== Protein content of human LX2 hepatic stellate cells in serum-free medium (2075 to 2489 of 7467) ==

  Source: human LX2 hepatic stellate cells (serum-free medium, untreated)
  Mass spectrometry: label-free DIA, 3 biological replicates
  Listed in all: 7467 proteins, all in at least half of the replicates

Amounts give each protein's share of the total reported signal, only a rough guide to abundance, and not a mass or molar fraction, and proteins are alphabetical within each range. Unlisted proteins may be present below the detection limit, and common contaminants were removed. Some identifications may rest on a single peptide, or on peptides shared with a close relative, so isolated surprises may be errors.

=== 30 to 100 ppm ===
  AAAS (Aladin)
  AARS2 (Alanine--tRNA ligase, mitochondrial)
  AASDHPPT (L-aminoadipate-semialdehyde dehydrogenase-phosphopantetheinyl transferase)
  ABRAXAS2 (BRISC complex subunit Abraxas 2)
  ACADSB (Short/branched chain specific acyl-CoA dehydrogenase, mitochondrial)
  ACP1 (Low molecular weight phosphotyrosine protein phosphatase)
  ACY1 (Aminoacylase-1)
  ADAM10 (Disintegrin and metalloproteinase domain-containing protein 10)
  ADH5 (Alcohol dehydrogenase class-3)
  ADISSP (Adipose-secreted signaling protein)
  ADSS2 (Adenylosuccinate synthetase isozyme 2)
  AGFG2 (Arf-GAP domain and FG repeat-containing protein 2)
  AGPS (Alkyldihydroxyacetonephosphate synthase, peroxisomal)
  AKAP11 (A-kinase anchor protein 11)
  AKAP8 (A-kinase anchor protein 8)
  AKR1A1 (Aldo-keto reductase family 1 member A1)
  AKR1C3 (Aldo-keto reductase family 1 member C3)
  ALAD (Delta-aminolevulinic acid dehydratase)
  ALDH6A1 (Methylmalonate-semialdehyde/malonate-semialdehyde dehydrogenase [acylating], mitochondrial)
  ALYREF (THO complex subunit 4)
  ANO10 (Anoctamin-10)
  ANXA3 (Annexin A3)
  APBA1 (Amyloid-beta A4 precursor protein-binding family A member 1)
  ARFGAP2 (ADP-ribosylation factor GTPase-activating protein 2)
  ARFGAP3 (ADP-ribosylation factor GTPase-activating protein 3)
  ARFGEF2 (Brefeldin A-inhibited guanine nucleotide-exchange protein 2)
  ARHGAP1 (Rho GTPase-activating protein 1)
  ARID1B (AT-rich interactive domain-containing protein 1B)
  ASCC2 (Activating signal cointegrator 1 complex subunit 2)
  ATP2C1 (Calcium-transporting ATPase type 2C member 1)
  ATP6AP2 (Renin receptor)
  ATP6V1H (V-type proton ATPase subunit H)
  BAG2 (BAG family molecular chaperone regulator 2)
  BAG3 (BAG family molecular chaperone regulator 3)
  BCL10 (B-cell lymphoma/leukemia 10)
  BCLAF1 (Bcl-2-associated transcription factor 1)
  BDH2 (Dehydrogenase/reductase SDR family member 6)
  BHLHE40 (Class E basic helix-loop-helix protein 40)
  BICD2 (Protein bicaudal D homolog 2)
  BNIP3L (BCL2/adenovirus E1B 19 kDa protein-interacting protein 3-like)
  BROX (BRO1 domain-containing protein BROX)
  C2CD5 (C2 domain-containing protein 5)
  CALB2 (Calretinin)
  CAPZA2 (F-actin-capping protein subunit alpha-2)
  CARS2 (Probable cysteine--tRNA ligase, mitochondrial)
  CBSL
  CC2D1B (Coiled-coil and C2 domain-containing protein 1B)
  CCDC88A (Girdin)
  CCDC93 (Coiled-coil domain-containing protein 93)
  CCZ1B (Vacuolar fusion protein CCZ1 homolog B)
  CD46 (Membrane cofactor protein)
  CENPF (Centromere protein F)
  CEP131 (Centrosomal protein of 131 kDa)
  CERT1 (Ceramide transfer protein)
  CHM (Rab proteins geranylgeranyltransferase component A 1)
  CHMP2A (Charged multivesicular body protein 2a)
  CHRAC1 (Chromatin accessibility complex protein 1)
  CIP2A (Protein CIP2A)
  CLASP1 (CLIP-associating protein 1)
  CLIP2 (CAP-Gly domain-containing linker protein 2)
  CLNS1A (Methylosome subunit pICln)
  CNOT2 (CCR4-NOT transcription complex subunit 2)
  COA6 (Cytochrome c oxidase assembly factor 6 homolog)
  COG4 (Conserved oligomeric Golgi complex subunit 4)
  COL4A2 (Collagen alpha-2(IV) chain)
  COL6A3 (Collagen alpha-3(VI) chain)
  COX6C (Cytochrome c oxidase subunit 6C)
  CPT2 (Carnitine O-palmitoyltransferase 2, mitochondrial)
  CUL3 (Cullin-3)
  CUL4A (Cullin-4A)
  CUL5 (Cullin-5)
  CWC15 (Spliceosome-associated protein CWC15 homolog)
  CYB5R1 (NADH-cytochrome b5 reductase 1)
  DCK (Deoxycytidine kinase)
  DCPS (m7GpppX diphosphatase)
  DCTN6 (Dynactin subunit 6)
  DCUN1D1 (DCN1-like protein 1)
  DENND10P1 (Putative DENN domain-containing protein 10 B)
  DFFA (DNA fragmentation factor subunit alpha)
  DHRS1 (Dehydrogenase/reductase SDR family member 1)
  DIDO1 (Death-inducer obliterator 1)
  DNAJB4 (DnaJ homolog subfamily B member 4)
  DNAJC9 (DnaJ homolog subfamily C member 9)
  DPM3 (Dolichol-phosphate mannosyltransferase subunit 3)
  DR1 (Protein Dr1)
  DRAP1 (Dr1-associated corepressor)
  DRG1 (Developmentally-regulated GTP-binding protein 1)
  DUSP12 (Dual specificity protein phosphatase 12)
  DUSP23 (Dual specificity protein phosphatase 23)
  DUSP3 (Dual specificity protein phosphatase 3)
  EBNA1BP2 (Probable rRNA-processing protein EBP2)
  EBP (3-beta-hydroxysteroid-Delta(8),Delta(7)-isomerase)
  EIF2AK2 (Interferon-induced, double-stranded RNA-activated protein kinase)
  EIF3F (Eukaryotic translation initiation factor 3 subunit F)
  ELMO2 (Engulfment and cell motility protein 2)
  ELOA (Elongin-A)
  ELP1 (Elongator complex protein 1)
  EML4 (Echinoderm microtubule-associated protein-like 4)
  ENG (Endoglin)
  EPHX1 (Epoxide hydrolase 1)
  EPS15L1 (Epidermal growth factor receptor substrate 15-like 1)
  EPS8 (Epidermal growth factor receptor kinase substrate 8)
  ERGIC3 (Endoplasmic reticulum-Golgi intermediate compartment protein 3)
  EXD2 (Exonuclease 3'-5' domain-containing protein 2)
  EXOC1 (Exocyst complex component 1)
  EXOSC8 (Exosome complex component RRP43)
  EYS (Protein eyes shut homolog)
  FAM114A2 (Protein FAM114A2)
  FAM120A (Constitutive coactivator of PPAR-gamma-like protein 1)
  FAM120B (Constitutive coactivator of peroxisome proliferator-activated receptor gamma)
  FAM162A (Protein FAM162A)
  FARP1 (FERM, ARHGEF and pleckstrin domain-containing protein 1)
  FARSA (Phenylalanine--tRNA ligase alpha subunit)
  FIGNL1 (Fidgetin-like protein 1)
  FOXM1 (Forkhead box protein M1)
  FTO (Alpha-ketoglutarate-dependent dioxygenase FTO)
  GATAD2A (Transcriptional repressor p66-alpha)
  GATAD2B (Transcriptional repressor p66-beta)
  GBF1 (Golgi-specific brefeldin A-resistance guanine nucleotide exchange factor 1)
  GEMIN5 (Gem-associated protein 5)
  GGCX (Vitamin K-dependent gamma-carboxylase)
  GIT1 (ARF GTPase-activating protein GIT1)
  GK (Glycerol kinase)
  GLCE (D-glucuronyl C5-epimerase)
  GLT8D1 (Glycosyltransferase 8 domain-containing protein 1)
  GMPPA (Mannose-1-phosphate guanylyltransferase regulatory subunit alpha)
  GNAI1 (Guanine nucleotide-binding protein G(i) subunit alpha-1)
  GOLGB1 (Golgin subfamily B member 1)
  GOLIM4 (Golgi integral membrane protein 4)
  GPD1L (Glycerol-3-phosphate dehydrogenase 1-like protein)
  GPHN (Gephyrin)
  GPRASP1 (G-protein coupled receptor-associated sorting protein 1)
  GPX4 (Phospholipid hydroperoxide glutathione peroxidase GPX4)
  GSDME (Gasdermin-E)
  GSTM3 (Glutathione S-transferase Mu 3)
  GTF2F1 (General transcription factor IIF subunit 1)
  GTF2F2 (General transcription factor IIF subunit 2)
  GTF3C5 (General transcription factor 3C polypeptide 5)
  GTSE1 (G2 and S phase-expressed protein 1)
  GUSB (Beta-glucuronidase)
  GYG1 (Glycogenin-1)
  GYS1 (Glycogen [starch] synthase, muscle)
  HDAC1 (Histone deacetylase 1)
  HDAC7 (Histone deacetylase 7)
  HDHD5 (Haloacid dehalogenase-like hydrolase domain-containing 5)
  HELLS (Lymphoid-specific helicase)
  HMGN1 (Non-histone chromosomal protein HMG-14)
  HNRNPH2 (Heterogeneous nuclear ribonucleoprotein H2)
  HPCAL1 (Hippocalcin-like protein 1)
  HSPA14 (Heat shock 70 kDa protein 14)
  HSPA2 (Heat shock-related 70 kDa protein 2)
  ICMT (Protein-S-isoprenylcysteine O-methyltransferase)
  IFITM3 (Interferon-induced transmembrane protein 3)
  IL6ST (Interleukin-6 receptor subunit beta)
  INTS11 (Integrator complex subunit 11)
  ITGA1 (Integrin alpha-1)
  ITPR3 (Inositol 1,4,5-trisphosphate-gated calcium channel ITPR3)
  ITSN1 (Intersectin-1)
  KATNAL1 (Katanin p60 ATPase-containing subunit A-like 1)
  KCT2 (Keratinocyte-associated transmembrane protein 2)
  KCTD2 (BTB/POZ domain-containing protein KCTD2)
  KDM3B (Lysine-specific demethylase 3B)
  KIAA1143 (Uncharacterized protein KIAA1143)
  KIF4A (Chromosome-associated kinesin KIF4A)
  KIFC1 (Kinesin-like protein KIFC1)
  KLC4 (Kinesin light chain 4)
  KLHL42 (Kelch-like protein 42)
  LAMTOR1 (Ragulator complex protein LAMTOR1)
  LAPTM4A (Lysosomal-associated transmembrane protein 4A)
  LARP4 (La-related protein 4)
  LIMCH1 (LIM and calponin homology domains-containing protein 1)
  LLGL1 (Lethal(2) giant larvae protein homolog 1)
  LOXL2 (Lysyl oxidase homolog 2)
  LRPAP1 (Alpha-2-macroglobulin receptor-associated protein)
  LSM12 (Protein LSM12)
  LSM14B (Protein LSM14 homolog B)
  LYRM4 (LYR motif-containing protein 4)
  LZTFL1 (Leucine zipper transcription factor-like protein 1)
  MAN2B1 (Lysosomal alpha-mannosidase)
  MAN2C1 (Alpha-mannosidase 2C1)
  MAP1S (Microtubule-associated protein 1S)
  MAP2K1 (Dual specificity mitogen-activated protein kinase kinase 1)
  MAP4K4 (Mitogen-activated protein kinase kinase kinase kinase 4)
  MAP7D3 (MAP7 domain-containing protein 3)
  MARK2 (Serine/threonine-protein kinase MARK2)
  MAT2B (Methionine adenosyltransferase 2 subunit beta)
  MCRIP1 (Mapk-regulated corepressor-interacting protein 1)
  MEAK7 (MTOR-associated protein MEAK7)
  MFF (Mitochondrial fission factor)
  MIA3 (Transport and Golgi organization protein 1 homolog)
  MKI67 (Proliferation marker protein Ki-67)
  MMAB (Corrinoid adenosyltransferase MMAB)
  MME (Neprilysin)
  MMUT (Methylmalonyl-CoA mutase, mitochondrial)
  MORF4L2 (Mortality factor 4-like protein 2)
  MPZL1 (Myelin protein zero-like protein 1)
  MRC2 (C-type mannose receptor 2)
  MRE11 (Double-strand break repair protein MRE11)
  MRM3 (rRNA methyltransferase 3, mitochondrial)
  MRPL10 (Large ribosomal subunit protein uL10m)
  MRPL12 (Large ribosomal subunit protein bL12m)
  MRPL15 (Large ribosomal subunit protein uL15m)
  MRPL2 (Large ribosomal subunit protein uL2m)
  MRPL24 (Large ribosomal subunit protein uL24m)
  MRPL27 (Large ribosomal subunit protein bL27m)
  MRPL38 (Large ribosomal subunit protein mL38)
  MRPL50 (Large ribosomal subunit protein mL50)
  MRPL53 (Large ribosomal subunit protein mL53)
  MRPS15 (Small ribosomal subunit protein uS15m)
  MRPS28 (Small ribosomal subunit protein bS1m)
  MRPS31 (Small ribosomal subunit protein mS31)
  MRPS7 (Small ribosomal subunit protein uS7m)
  MTHFD2 (Bifunctional methylenetetrahydrofolate dehydrogenase/cyclohydrolase, mitochondrial)
  MTOR (Serine/threonine-protein kinase mTOR)
  MVD (Diphosphomevalonate decarboxylase)
  MYEF2 (Myelin expression factor 2)
  MYO9B (Unconventional myosin-IXb)
  NACA (Nascent polypeptide-associated complex subunit alpha, muscle-specific form)
  NACC1 (Nucleus accumbens-associated protein 1)
  NAGA (Alpha-N-acetylgalactosaminidase)
  NAP1L1 (Nucleosome assembly protein 1-like 1)
  NAXE (NAD(P)H-hydrate epimerase)
  NCAPD3 (Condensin-2 complex subunit D3)
  NCOR1 (Nuclear receptor corepressor 1)
  NDUFA7 (NADH dehydrogenase [ubiquinone] 1 alpha subcomplex subunit 7)
  NDUFB3 (NADH dehydrogenase [ubiquinone] 1 beta subcomplex subunit 3)
  NDUFS4 (NADH dehydrogenase [ubiquinone] iron-sulfur protein 4, mitochondrial)
  NDUFS7 (NADH dehydrogenase [ubiquinone] iron-sulfur protein 7, mitochondrial)
  NECAP2 (Adaptin ear-binding coat-associated protein 2)
  NEDD1 (Protein NEDD1)
  NEDD4L (E3 ubiquitin-protein ligase NEDD4-like)
  NFKB1 (Nuclear factor NF-kappa-B p105 subunit)
  NHERF2 (Na(+)/H(+) exchange regulatory cofactor NHE-RF2)
  NHLRC3 (NHL repeat-containing protein 3)
  NIN (Ninein)
  NIPBL (Nipped-B-like protein)
  NPEPL1 (Probable aminopeptidase NPEPL1)
  NQO1 (NAD(P)H dehydrogenase [quinone] 1)
  NRDC (Nardilysin)
  NRM (Nurim)
  NT5C2 (Cytosolic purine 5'-nucleotidase)
  NTMT1 (N-terminal Xaa-Pro-Lys N-methyltransferase 1)
  NUCB2 (Nucleobindin-2)
  NUCKS1 (Nuclear ubiquitous casein and cyclin-dependent kinase substrate 1)
  NUF2 (Kinetochore protein Nuf2)
  NUMB (Protein numb homolog)
  NUP107 (Nuclear pore complex protein Nup107)
  NUP188 (Nucleoporin NUP188)
  NUP50 (Nuclear pore complex protein Nup50)
  NUP62 (Nuclear pore glycoprotein p62)
  NXF1 (Nuclear RNA export factor 1)
  OCIAD2 (OCIA domain-containing protein 2)
  OCLN (Occludin)
  OGFOD1 (Prolyl 3-hydroxylase OGFOD1)
  OS9 (Protein OS-9)
  OSBPL8 (Oxysterol-binding protein-related protein 8)
  PABPC4 (Polyadenylate-binding protein 4)
  PALS2 (Protein PALS2)
  PARG (Poly(ADP-ribose) glycohydrolase)
  PBDC1 (Protein PBDC1)
  PCDHB16 (Protocadherin beta-16)
  PCK2 (Phosphoenolpyruvate carboxykinase [GTP], mitochondrial)
  PDCD5 (Programmed cell death protein 5)
  PES1 (Pescadillo homolog)
  PFKL (ATP-dependent 6-phosphofructokinase, liver type)
  PIP4K2C (Phosphatidylinositol 5-phosphate 4-kinase type-2 gamma)
  PKD2 (Polycystin-2)
  PKN1 (Serine/threonine-protein kinase N1)
  PKN2 (Serine/threonine-protein kinase N2)
  PLXNA1 (Plexin-A1)
  PNPO (Pyridoxine-5'-phosphate oxidase)
  POFUT2 (GDP-fucose protein O-fucosyltransferase 2)
  POLD1 (DNA polymerase delta catalytic subunit)
  POLD2 (DNA polymerase delta subunit 2)
  POLDIP2 (Polymerase delta-interacting protein 2)
  POLE3 (DNA polymerase epsilon subunit 3)
  POLR2E (DNA-directed RNA polymerases I, II, and III subunit RPABC1)
  POLR2L (DNA-directed RNA polymerases I, II, and III subunit RPABC5)
  POLR3D (DNA-directed RNA polymerase III subunit RPC4)
  POR (NADPH--cytochrome P450 reductase)
  PPA2 (Inorganic pyrophosphatase 2, mitochondrial)
  PPP1R13L (RelA-associated inhibitor)
  PPP6R3 (Serine/threonine-protein phosphatase 6 regulatory subunit 3)
  PPT1 (Palmitoyl-protein thioesterase 1)
  PRPF4 (U4/U6 small nuclear ribonucleoprotein Prp4)
  PRPSAP1 (Phosphoribosyl pyrophosphate synthase-associated protein 1)
  PSEN2 (Presenilin-2)
  PTPRM (Receptor-type tyrosine-protein phosphatase mu)
  PVR (Poliovirus receptor)
  RAB23 (Ras-related protein Rab-23)
  RAB27A (Ras-related protein Rab-27A)
  RAB6B (Ras-related protein Rab-6B)
  RAD21 (Double-strand-break repair protein rad21 homolog)
  RALA (Ras-related protein Ral-A)
  RB1 (Retinoblastoma-associated protein)
  RBM10 (RNA-binding protein 10)
  RBPMS (RNA-binding protein with multiple splicing)
  RCC2 (Protein RCC2)
  RDH14 (Retinol dehydrogenase 14)
  REEP4 (Receptor expression-enhancing protein 4)
  REPS1 (RalBP1-associated Eps domain-containing protein 1)
  RICTOR (Rapamycin-insensitive companion of mTOR)
  RIOX1 (Ribosomal oxygenase 1)
  RMDN1 (Regulator of microtubule dynamics protein 1)
  RMDN3 (Regulator of microtubule dynamics protein 3)
  RNASEH2C (Ribonuclease H2 subunit C)
  RNMT (mRNA cap guanine-N(7) methyltransferase)
  RPL26L1 (Ribosomal protein uL24-like)
  RPL31 (Large ribosomal subunit protein eL31)
  RPS6KA3 (Ribosomal protein S6 kinase alpha-3)
  RPUSD3 (Mitochondrial mRNA pseudouridine synthase RPUSD3)
  RTF2 (Replication termination factor 2)
  RTL8C (Retrotransposon Gag-like protein 8C)
  RTN1 (Reticulon-1)
  RUFY1 (RUN and FYVE domain-containing protein 1)
  SARS2 (Serine--tRNA ligase, mitochondrial)
  SART1 (U4/U6.U5 tri-snRNP-associated protein 1)
  SART3 (Spliceosome associated factor 3, U4/U6 recycling protein)
  SCAF4 (SR-related and CTD-associated factor 4)
  SCYL1 (N-terminal kinase-like protein)
  SDAD1 (Protein SDA1 homolog)
  SDF4 (45 kDa calcium-binding protein)
  SEC24D (Protein transport protein Sec24D)
  SEL1L (Protein sel-1 homolog 1)
  SERPINB2 (Plasminogen activator inhibitor 2)
  SETD7 (Histone-lysine N-methyltransferase SETD7)
  SH3PXD2B (SH3 and PX domain-containing protein 2B)
  SIRPA (Tyrosine-protein phosphatase non-receptor type substrate 1)
  SLC11A2 (Natural resistance-associated macrophage protein 2)
  SLC12A7 (Solute carrier family 12 member 7)
  SLC16A1 (Monocarboxylate transporter 1)
  SLC25A46 (Mitochondrial outer membrane protein SLC25A46)
  SLC2A1 (Solute carrier family 2, facilitated glucose transporter member 1)
  SLC39A14 (Metal cation symporter ZIP14)
  SLC44A2 (Choline transporter-like protein 2)
  SLC49A4 (Solute carrier family 49 member 4)
  SLC67A1 (Solute carrier family 67 member A1)
  SLK (STE20-like serine/threonine-protein kinase)
  SMG9 (Nonsense-mediated mRNA decay factor SMG9)
  SMPD4 (Sphingomyelin phosphodiesterase 4)
  SMU1 (WD40 repeat-containing protein SMU1)
  SNRPD1 (Small nuclear ribonucleoprotein Sm D1)
  SNX17 (Sorting nexin-17)
  SNX27 (Sorting nexin-27)
  SNX6 (Sorting nexin-6)
  SNX9 (Sorting nexin-9)
  SPR (Sepiapterin reductase)
  SPRYD4 (SPRY domain-containing protein 4)
  SPTLC2 (Serine palmitoyltransferase 2)
  SQLE (Squalene monooxygenase)
  SRSF1 (Serine/arginine-rich splicing factor 1)
  STAT3 (Signal transducer and activator of transcription 3)
  STAT5B (Signal transducer and activator of transcription 5B)
  STK4 (Serine/threonine-protein kinase 4)
  STXBP2 (Syntaxin-binding protein 2)
  STXBP3 (Syntaxin-binding protein 3)
  SUGP1 (SURP and G-patch domain-containing protein 1)
  SULT1A1 (Sulfotransferase 1A1)
  SYNGR2 (Synaptogyrin-2)
  TACC3 (Transforming acidic coiled-coil-containing protein 3)
  TACO1 (Translational activator of cytochrome c oxidase 1)
  TAP1 (Antigen peptide transporter 1)
  TBC1D10B (TBC1 domain family member 10B)
  TBC1D5 (TBC1 domain family member 5)
  TBC1D9B (TBC1 domain family member 9B)
  TBCC (Tubulin-specific chaperone C)
  TBRG4 (FAST kinase domain-containing protein 4)
  TCERG1 (Transcription elongation regulator 1)
  TCF4 (Transcription factor 4)
  TCOF1 (Treacle protein)
  TEX10 (Testis-expressed protein 10)
  THUMPD1 (THUMP domain-containing protein 1)
  THYN1 (Thymocyte nuclear protein 1)
  TIMM29 (Mitochondrial import inner membrane translocase subunit Tim29)
  TLE1 (Transducin-like enhancer protein 1)
  TM9SF4 (Transmembrane 9 superfamily member 4)
  TMBIM1 (Protein lifeguard 3)
  TMED4 (Transmembrane emp24 domain-containing protein 4)
  TMUB2 (Transmembrane and ubiquitin-like domain-containing protein 2)
  TMX2 (Thioredoxin-related transmembrane protein 2)
  TNPO2 (Transportin-2)
  TOMM20 (Mitochondrial import receptor subunit TOM20 homolog)
  TRAPPC4 (Trafficking protein particle complex subunit 4)
  TRIM58 (E3 ubiquitin-protein ligase TRIM58)
  TRIP10 (Cdc42-interacting protein 4)
  TRIP4 (Activating signal cointegrator 1)
  TRMT5 (tRNA (guanine(37)-N(1))-methyltransferase)
  TSR1 (Pre-rRNA-processing protein TSR1 homolog)
  TTC28 (Tetratricopeptide repeat protein 28)
  TTC7B (Tetratricopeptide repeat protein 7B)
  TTC9C (Tetratricopeptide repeat protein 9C)
  TXNRD2 (Thioredoxin reductase 2, mitochondrial)
  UAP1L1 (UDP-N-acetylhexosamine pyrophosphorylase-like protein 1)
  UBA3 (NEDD8-activating enzyme E1 catalytic subunit)
  UBA5 (Ubiquitin-like modifier-activating enzyme 5)
  UBE2D3 (Ubiquitin-conjugating enzyme E2 D3)
  UBE2O ((E3-independent) E2 ubiquitin-conjugating enzyme)
  UBE3A (Ubiquitin-protein ligase E3A)
  UBQLN2 (Ubiquilin-2)
  UBR7 (Putative E3 ubiquitin-protein ligase UBR7)
  UBXN1 (UBX domain-containing protein 1)
  USP24 (Ubiquitin carboxyl-terminal hydrolase 24)
  VPS13C (Intermembrane lipid transfer protein VPS13C)
  WASF2 (Actin-binding protein WASF2)
  WDR11 (WD repeat-containing protein 11)
  WDR33 (pre-mRNA 3' end processing protein WDR33)
  WDR44 (WD repeat-containing protein 44)
  WIPF2 (WAS/WASL-interacting protein family member 2)
  WNK1 (Serine/threonine-protein kinase WNK1)
  WRNIP1 (ATPase WRNIP1)
  XAB2 (Pre-mRNA-splicing factor SYF1)
  XRN1 (5'-3' exoribonuclease 1)
  YTHDF3 (YTH domain-containing family protein 3)
  ZC3H4 (Zinc finger CCCH domain-containing protein 4)
  ZDHHC5 (Palmitoyltransferase ZDHHC5)